== Proteins of whole saliva from healthy adult humans (rows 1–237 of 474) ==

Whole saliva was collected from healthy volunteers who served as controls in a study of primary Sjögren's disease, an autoimmune disorder of the salivary and lacrimal glands. Proteins were extracted with phenol, digested with trypsin and measured by label-free mass spectrometry.

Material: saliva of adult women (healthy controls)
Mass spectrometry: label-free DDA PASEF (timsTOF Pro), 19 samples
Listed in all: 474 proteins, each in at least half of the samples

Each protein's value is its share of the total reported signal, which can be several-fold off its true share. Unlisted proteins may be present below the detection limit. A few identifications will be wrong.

AMY1A/AMY1C/AMY1B (Alpha-amylase 1A) [P0DUB6] — 19%
ALB (Albumin) [P02768] — 18%
CST1 (Cystatin-SN) [P01037] — 9.9%
IGHA1 (Immunoglobulin heavy constant alpha 1) [P01876] — 5.3%
P0DOX7 (Immunoglobulin kappa light chain) — 4.1%
PIGR (Polymeric immunoglobulin receptor) [P01833] — 3%
AZGP1 (Zinc-alpha-2-glycoprotein) [P25311] — 2.7%
CST4 (Cystatin-S) [P01036] — 2.4%
LTF (Lactotransferrin) [P02788] — 1.8%
IGHG1 (Immunoglobulin gamma-1 heavy chain) [P0DOX5] — 1.7%
JCHAIN (Immunoglobulin J chain) [P01591] — 1.6%
ACTB (Actin, cytoplasmic 1) [P60709] — 1.5%
IGLL5/IGLC1 (Immunoglobulin lambda-1 light chain) [P0DOX8] — 1.2%
TF (Serotransferrin) [P02787] — 1.2%
ENO1 (Alpha-enolase) [P06733] — 0.95%
P0DOX2 (Immunoglobulin alpha-2 heavy chain) — 0.92%
S100A9 (Protein S100-A9) [P06702] — 0.84%
PIP (Prolactin-inducible protein) [P12273] — 0.83%
ZG16B (Pancreatic adenocarcinoma up-regulated factor) [Q96DA0] — 0.76%
CST2 (Cystatin-SA) [P09228] — 0.68%
FABP5 (Fatty acid-binding protein 5) [Q01469] — 0.64%
LCN1 (Lipocalin-1) [P31025] — 0.59%
IGKC (Immunoglobulin kappa constant) [P01834] — 0.55%
CST5 (Cystatin-D) [P28325] — 0.48%
SERPINB1 (Leukocyte elastase inhibitor) [P30740] — 0.45%
PPIA (Peptidyl-prolyl cis-trans isomerase A) [P62937] — 0.42%
C3 (Complement C3) [P01024] — 0.41%
LPO (Lactoperoxidase) [P22079] — 0.4%
LCN2 (Neutrophil gelatinase-associated lipocalin) [P80188] — 0.39%
DEFA3/DEFA1 (Neutrophil defensin 3) [P59666] — 0.37%
SERPINA1 (Alpha-1-antitrypsin) [P01009] — 0.36%
CST3 (Cystatin-C) [P01034] — 0.35%
TPI1 (Triosephosphate isomerase) [P60174] — 0.34%
CA6 (Carbonic anhydrase 6) [P23280] — 0.31%
IGHM (Immunoglobulin heavy constant mu) [P01871] — 0.31%
LEG1 (Protein LEG1 homolog) [Q6P5S2] — 0.3%
A2M (Alpha-2-macroglobulin) [P01023] — 0.29%
DMBT1 (Scavenger receptor cysteine-rich domain-containing protein DMBT1) [Q9UGM3] — 0.28%
A2ML1 (Alpha-2-macroglobulin-like protein 1) [A8K2U0] — 0.28%
TKT (Transketolase) [P29401] — 0.28%
IGHG3 (Immunoglobulin heavy constant gamma 3) [P01860] — 0.27%
IGLC3 (Immunoglobulin lambda constant 3) [P0DOY3] — 0.27%, found in 18 of 19
IGHG2 (Immunoglobulin heavy constant gamma 2) [P01859] — 0.26%
KLK1 (Kallikrein-1) [P06870] — 0.24%
GAPDH (Glyceraldehyde-3-phosphate dehydrogenase) [P04406] — 0.23%
MUC5B (Mucin-5B) [Q9HC84] — 0.21%
HP (Haptoglobin) [P00738] — 0.21%
BPIFA2 (BPI fold-containing family A member 2) [Q96DR5] — 0.18%
TALDO1 (Transaldolase) [P37837] — 0.18%
PRH1 (Salivary acidic proline-rich phosphoprotein 1/2) [P02810] — 0.18%, found in 14 of 19
ALDOA (Fructose-bisphosphate aldolase A) [P04075] — 0.18%
IGKV3-20 (Immunoglobulin kappa variable 3-20) [P01619] — 0.18%
MPO (Myeloperoxidase) [P05164] — 0.17%
CSTB (Cystatin-B) [P04080] — 0.17%
BPIFB2 (BPI fold-containing family B member 2) [Q8N4F0] — 0.17%
TXN (Thioredoxin) [P10599] — 0.17%
S100A8 (Protein S100-A8) [P05109] — 0.17%
HSPA1B/HSPA1A (Heat shock 70 kDa protein 1B) [P0DMV9] — 0.15%
GSN (Gelsolin) [P06396] — 0.15%
LDHA (L-lactate dehydrogenase A chain) [P00338] — 0.15%
IGKV2D-40/IGKV2-40/IGKV2D-28/… (Immunoglobulin kappa variable 2D-40) [P01614] — 0.15%
KRT14 (Keratin, type I cytoskeletal 14) [P02533] — 0.14%
TGM3 (Protein-glutamine gamma-glutamyltransferase E) [Q08188] — 0.14%
LYZ (Lysozyme C) [P61626] — 0.14%
PGK1 (Phosphoglycerate kinase 1) [P00558] — 0.13%
IL1RN (Interleukin-1 receptor antagonist protein) [P18510] — 0.13%
ELANE (Neutrophil elastase) [P08246] — 0.13%
YWHAZ (14-3-3 protein zeta/delta) [P63104] — 0.13%
CRISP3 (Cysteine-rich secretory protein 3) [P54108] — 0.13%
HSPA5 (Endoplasmic reticulum chaperone BiP) [P11021] — 0.13%
SERPINB3 (Serpin B3) [P29508] — 0.12%
DSC2 (Desmocollin-2) [Q02487] — 0.12%
PGD (6-phosphogluconate dehydrogenase, decarboxylating) [P52209] — 0.11%
GPI (Glucose-6-phosphate isomerase) [P06744] — 0.11%
PFN1 (Profilin-1) [P07737] — 0.11%
P4HB (Protein disulfide-isomerase) [P07237] — 0.11%
CAT (Catalase) [P04040] — 0.1%
GSTP1 (Glutathione S-transferase P) [P09211] — 0.1%
DSG3 (Desmoglein-3) [P32926] — 0.1%
ANXA1 (Annexin A1) [P04083] — 0.099%
HSPA8 (Heat shock cognate 71 kDa protein) [P11142] — 0.098%
GC (Vitamin D-binding protein) [P02774] — 0.096%
BPIFB1 (BPI fold-containing family B member 1) [Q8TDL5] — 0.093%
FGB (Fibrinogen beta chain) [P02675] — 0.092%
LCP1 (Plastin-2) [P13796] — 0.083%
FGG (Fibrinogen gamma chain) [P02679] — 0.081%
IGHV4-34/IGHV4-59/IGHV4-38-2/… (Immunoglobulin heavy variable 4-34) [P06331] — 0.081%
PEBP1 (Phosphatidylethanolamine-binding protein 1) [P30086] — 0.079%
SERPINA3 (Alpha-1-antichymotrypsin) [P01011] — 0.079%
IGKV3-15 (Immunoglobulin kappa variable 3-15) [P01624] — 0.076%
SPRR3 (Small proline-rich protein 3) [Q9UBC9] — 0.076%, found in 18 of 19
B2M (Beta-2-microglobulin) [P61769] — 0.076%
LTA4H (Leukotriene A-4 hydrolase) [P09960] — 0.076%
IGKV3-11/IGKV3D-11 (Immunoglobulin kappa variable 3-11) [P04433] — 0.075%
HPX (Hemopexin) [P02790] — 0.07%
SFN (14-3-3 protein sigma) [P31947] — 0.066%
KRT6A (Keratin, type II cytoskeletal 6A) [P02538] — 0.065%
TTR (Transthyretin) [P02766] — 0.062%
CP (Ceruloplasmin) [P00450] — 0.062%
CALML5 (Calmodulin-like protein 5) [Q9NZT1] — 0.061%
ANXA3 (Annexin A3) [P12429] — 0.059%
MMP9 (Matrix metalloproteinase-9) [P14780] — 0.059%
PGAM1/PGAM4 (Phosphoglycerate mutase 1) [P18669] — 0.058%
CAP1 (Adenylyl cyclase-associated protein 1) [Q01518] — 0.055%
ACTN4 (Alpha-actinin-4) [O43707] — 0.053%
A1BG (Alpha-1B-glycoprotein) [P04217] — 0.052%
AZU1 (Azurocidin) [P20160] — 0.052%
MDH1 (Malate dehydrogenase, cytoplasmic) [P40925] — 0.051%
IGHV3-30-5/IGHV3-30/IGHV3-23 (Immunoglobulin heavy variable 3-30-5) [P0DP03] — 0.051%
CALML3 (Calmodulin-like protein 3) [P27482] — 0.047%
APOA1 (Apolipoprotein A-I) [P02647] — 0.046%
ARHGDIB (Rho GDP-dissociation inhibitor 2) [P52566] — 0.046%
CRNN (Cornulin) [Q9UBG3] — 0.045%, found in 18 of 19
PKM (Pyruvate kinase PKM) [P14618] — 0.045%
SERPINB5 (Serpin B5) [P36952] — 0.044%
IGHV1-18 (Immunoglobulin heavy variable 1-18) [A0A0C4DH31] — 0.044%
IGKV2-24/IGKV2D-24 (Immunoglobulin kappa variable 2-24) [A0A0C4DH68] — 0.043%
KRT5 (Keratin, type II cytoskeletal 5) [P13647] — 0.042%
FCGBP (IgGFc-binding protein) [Q9Y6R7] — 0.041%, found in 18 of 19
H2AC14/H2AC12/H2AJ/… (Histone H2A type 1-J) [Q99878] — 0.041%
H4C1 (Histone H4) [P62805] — 0.041%, found in 18 of 19
HSPA6/HSPA7 (Heat shock 70 kDa protein 6) [P17066] — 0.041%
ALDH3A1 (Aldehyde dehydrogenase, dimeric NADP-preferring) [P30838] — 0.04%, found in 18 of 19
HSPB1 (Heat shock protein beta-1) [P04792] — 0.039%
CSTA (Cystatin-A) [P01040] — 0.038%
S100A7 (Protein S100-A7) [P31151] — 0.037%
IGLV1-47/IGLV1-44 (Immunoglobulin lambda variable 1-47) [P01700] — 0.036%
IGHV1-69 (Immunoglobulin heavy variable 1-69) [P01742] — 0.036%, found in 18 of 19
VIM (Vimentin) [P08670] — 0.035%
CTSG (Cathepsin G) [P08311] — 0.035%, found in 17 of 19
DCD (Dermcidin) [P81605] — 0.034%
DSG1 (Desmoglein-1) [Q02413] — 0.034%
IGLV3-21 (Immunoglobulin lambda variable 3-21) [P80748] — 0.033%
NUCB2 (Nucleobindin-2) [P80303] — 0.032%
TPM3 (Tropomyosin alpha-3 chain) [P06753] — 0.032%
PRDX1 (Peroxiredoxin-1) [Q06830] — 0.032%
TIMP1 (Metalloproteinase inhibitor 1) [P01033] — 0.031%
GDI2 (Rab GDP dissociation inhibitor beta) [P50395] — 0.031%
C4A (Complement C4-A) [P0C0L4] — 0.031%
UBA52/RPS27A/UBB/… (Ubiquitin-ribosomal protein eL40 fusion protein) [P62987] — 0.03%
IGHV3-15 (Immunoglobulin heavy variable 3-15) [A0A0B4J1V0] — 0.029%, found in 18 of 19
LYPD3 (Ly6/PLAUR domain-containing protein 3) [O95274] — 0.028%
MSN (Moesin) [P26038] — 0.028%, found in 18 of 19
CTSD (Cathepsin D) [P07339] — 0.028%
SERPINC1 (Antithrombin-III) [P01008] — 0.027%
IGHG4 (Immunoglobulin heavy constant gamma 4) [P01861] — 0.027%
LDHB (L-lactate dehydrogenase B chain) [P07195] — 0.026%
PGLYRP1 (Peptidoglycan recognition protein 1) [O75594] — 0.026%
TMPRSS11D (Transmembrane protease serine 11D) [O60235] — 0.025%
CFL1 (Cofilin-1) [P23528] — 0.025%
APOH (Beta-2-glycoprotein 1) [P02749] — 0.025%
ORM1 (Alpha-1-acid glycoprotein 1) [P02763] — 0.025%
TBCA (Tubulin-specific chaperone A) [O75347] — 0.024%
CES2 (Cocaine esterase) [O00748] — 0.024%
IGKV2-30 (Immunoglobulin kappa variable 2-30) [P06310] — 0.024%, found in 18 of 19
PRDX6 (Peroxiredoxin-6) [P30041] — 0.023%
WDR1 (WD repeat-containing protein 1) [O75083] — 0.023%, found in 17 of 19
KRT13 (Keratin, type I cytoskeletal 13) [P13646] — 0.023%, found in 18 of 19
H3-3A (Histone H3.3) [P84243] — 0.023%
VCL (Vinculin) [P18206] — 0.023%, found in 17 of 19
IGLV8-61 (Immunoglobulin lambda variable 8-61) [A0A075B6I0] — 0.022%, found in 18 of 19
CFB (Complement factor B) [P00751] — 0.022%
H2BC13/H2BC14/H2BC15/… (Histone H2B type 1-L) [Q99880] — 0.022%
ERO1A (ERO1-like protein alpha) [Q96HE7] — 0.021%, found in 18 of 19
SLPI (Antileukoproteinase) [P03973] — 0.021%
IGKV1D-39/IGKV1-39 (Immunoglobulin kappa variable 1D-39) [P04432] — 0.021%
FLNA (Filamin-A) [P21333] — 0.021%, found in 16 of 19
CORO1A (Coronin-1A) [P31146] — 0.02%, found in 17 of 19
CAMP (Cathelicidin antimicrobial peptide) [P49913] — 0.02%, found in 15 of 19
ARHGDIA (Rho GDP-dissociation inhibitor 1) [P52565] — 0.02%
BASP1 (Brain acid soluble protein 1) [P80723] — 0.02%, found in 17 of 19
LGALS3 (Galectin-3) [P17931] — 0.02%
SH3BGRL (Adapter SH3BGRL) [O75368] — 0.019%
CTSB (Cathepsin B) [P07858] — 0.018%
CAPG (Macrophage-capping protein) [P40121] — 0.018%
SPINK5 (Serine protease inhibitor Kazal-type 5) [Q9NQ38] — 0.018%
CLU (Clusterin) [P10909] — 0.018%
SERPINB13 (Serpin B13) [Q9UIV8] — 0.017%
IGLV1-51 (Immunoglobulin lambda variable 1-51) [P01701] — 0.017%, found in 17 of 19
IGHV3-74 (Immunoglobulin heavy variable 3-74) [A0A0B4J1X5] — 0.017%, found in 18 of 19
PYGL (Glycogen phosphorylase, liver form) [P06737] — 0.017%, found in 14 of 19
MYL6 (Myosin light polypeptide 6) [P60660] — 0.017%, found in 18 of 19
HEBP2 (Heme-binding protein 2) [Q9Y5Z4] — 0.017%
CALM3/CALM2/CALM1 (Calmodulin-3) [P0DP25] — 0.016%
AHSG (Alpha-2-HS-glycoprotein) [P02765] — 0.015%
NPC2 (NPC intracellular cholesterol transporter 2) [P61916] — 0.015%
EEF1A1/EEF1A1P5 (Elongation factor 1-alpha 1) [P68104] — 0.015%
GRN (Progranulin) [P28799] — 0.014%
CHI3L2 (Chitinase-3-like protein 2) [Q15782] — 0.014%, found in 18 of 19
EFHD2 (EF-hand domain-containing protein D2) [Q96C19] — 0.014%, found in 18 of 19
PSAP (Prosaposin) [P07602] — 0.014%, found in 18 of 19
RAC2 (Ras-related C3 botulinum toxin substrate 2) [P15153] — 0.013%, found in 17 of 19
FKBP1A (Peptidyl-prolyl cis-trans isomerase FKBP1A) [P62942] — 0.013%
MYH9 (Myosin-9) [P35579] — 0.013%, found in 16 of 19
PREX1 (Phosphatidylinositol 3,4,5-trisphosphate-dependent Rac exchanger 1 protein) [Q8TCU6] — 0.013%, found in 16 of 19
ALDOC (Fructose-bisphosphate aldolase C) [P09972] — 0.013%
PARK7 (Parkinson disease protein 7) [Q99497] — 0.013%, found in 18 of 19
UBA1 (Ubiquitin-like modifier-activating enzyme 1) [P22314] — 0.013%, found in 18 of 19
KRT16 (Keratin, type I cytoskeletal 16) [P08779] — 0.013%, found in 17 of 19
PGM1 (Phosphoglucomutase-1) [P36871] — 0.013%, found in 17 of 19
PRDX2 (Peroxiredoxin-2) [P32119] — 0.013%
CAPZA1 (F-actin-capping protein subunit alpha-1) [P52907] — 0.012%
KNG1 (Kininogen-1) [P01042] — 0.012%
RETN (Resistin) [Q9HD89] — 0.012%, found in 18 of 19
YWHAE (14-3-3 protein epsilon) [P62258] — 0.012%
FN1 (Fibronectin) [P02751] — 0.012%, found in 18 of 19
FGA (Fibrinogen alpha chain) [P02671] — 0.012%, found in 16 of 19
PPIB (Peptidyl-prolyl cis-trans isomerase B) [P23284] — 0.012%, found in 17 of 19
SH3BGRL3 (SH3 domain-binding glutamic acid-rich-like protein 3) [Q9H299] — 0.012%, found in 13 of 19
HBB (Hemoglobin subunit beta) [P68871] — 0.012%, found in 16 of 19
IGHV3-7 (Immunoglobulin heavy variable 3-7) [P01780] — 0.012%
ACTN1 (Alpha-actinin-1) [P12814] — 0.012%, found in 15 of 19
LGALS3BP (Galectin-3-binding protein) [Q08380] — 0.011%, found in 16 of 19
SPARCL1 (SPARC-like protein 1) [Q14515] — 0.011%, found in 18 of 19
ARG1 (Arginase-1) [P05089] — 0.011%, found in 18 of 19
HSP90AA1 (Heat shock protein HSP 90-alpha) [P07900] — 0.011%, found in 18 of 19
LRG1 (Leucine-rich alpha-2-glycoprotein) [P02750] — 0.011%
CD59 (CD59 glycoprotein) [P13987] — 0.01%
EZR (Ezrin) [P15311] — 0.01%
LGALS7 (Galectin-7) [P47929] — 0.01%, found in 17 of 19
IGHV3-72 (Immunoglobulin heavy variable 3-72) [A0A0B4J1Y9] — 0.01%
ORM2 (Alpha-1-acid glycoprotein 2) [P19652] — 0.01%, found in 18 of 19
CDH1 (Cadherin-1) [P12830] — 0.0097%, found in 18 of 19
MIF (Macrophage migration inhibitory factor) [P14174] — 0.0095%, found in 17 of 19
IGLV7-46 (Immunoglobulin lambda variable 7-46) [A0A075B6I9] — 0.0095%, found in 12 of 19
COTL1 (Coactosin-like protein) [Q14019] — 0.0092%, found in 18 of 19
PAM (Peptidyl-glycine alpha-amidating monooxygenase) [P19021] — 0.0091%
PDIA3 (Protein disulfide-isomerase A3) [P30101] — 0.009%
CTSZ (Cathepsin Z) [Q9UBR2] — 0.009%
VAT1 (Synaptic vesicle membrane protein VAT-1 homolog) [Q99536] — 0.009%, found in 17 of 19
PLS3 (Plastin-3) [P13797] — 0.0086%, found in 17 of 19
AKR1B10 (Aldo-keto reductase family 1 member B10) [O60218] — 0.0084%, found in 17 of 19
ARPC2 (Actin-related protein 2/3 complex subunit 2) [O15144] — 0.0083%, found in 17 of 19
RAB11B/RAB11A (Ras-related protein Rab-11B) [Q15907] — 0.0083%, found in 16 of 19
CEACAM8 (Cell adhesion molecule CEACAM8) [P31997] — 0.008%, found in 17 of 19
GOT1 (Aspartate aminotransferase, cytoplasmic) [P17174] — 0.0079%, found in 17 of 19
PTGR1 (Prostaglandin reductase 1) [Q14914] — 0.0078%, found in 14 of 19

Salivary-gland secretions are prominent, led by alpha-amylase and the S-type cystatins and including prolactin-inducible protein, lactoperoxidase, carbonic anhydrase 6 and mucin-5B. Secretory IgA is well represented through the alpha heavy chains, J chain and the polymeric immunoglobulin receptor, while albumin and serotransferrin point to plasma leaking into the mouth. Neutrophil proteins such as S100-A9 and neutrophil defensins come from leukocytes shed into the oral cavity.